Title: Drosophila melanogaster alphaTub85E, Tubulin alpha-2 chain

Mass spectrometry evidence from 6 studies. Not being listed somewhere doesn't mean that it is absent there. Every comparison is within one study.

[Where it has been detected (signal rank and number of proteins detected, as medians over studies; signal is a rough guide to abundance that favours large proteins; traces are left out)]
* larva: no. 24 of 5100 (2 studies, 20 to 27)
* prepupa: no. 34 of 6900 (1 study)
* testis: no. 240 of 5700 (1 study)
* head: no. 1200 of 5800 (2 studies, 22 to 2400)
* flight muscle: no. 1200 of 2200 (1 study)